# Homo sapiens CCDC17 – Coiled-coil domain-containing protein 17 [Q96LX7]

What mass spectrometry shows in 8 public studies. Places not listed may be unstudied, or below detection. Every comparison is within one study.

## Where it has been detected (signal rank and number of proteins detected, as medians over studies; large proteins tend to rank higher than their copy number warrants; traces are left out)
* bronchoalveolar lavage fluid; #930 of 4600 (1 study)
* nasal epithelium ALI culture; #1500 of 4300 (1 study)
* nasal epithelium ALI culture (Homo sapiens with Severe acute respiratory syndrome coronavirus 2); #1700 of 4300 (1 study)
* HEK293 cells; #3900 of 7300 (3 studies, 2400 to 5700)
* SaOS-2 cells; #4700 of 7000 (1 study)

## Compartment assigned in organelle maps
* mitochondrion; NCI-H1568 cells

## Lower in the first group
* laser-microdissected epithelial cells from human fallopian tube lesions and high-grade serous carcinoma; STIL vs FOXJ1-negative epithelium: 2.7-fold (n=8)

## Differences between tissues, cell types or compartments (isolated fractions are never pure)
* laser-microdissected epithelial cells from human fallopian tube lesions and high-grade serous carcinoma; FOXJ1-positive vs FOXJ1-negative epithelium: 3.2-fold higher (n=25)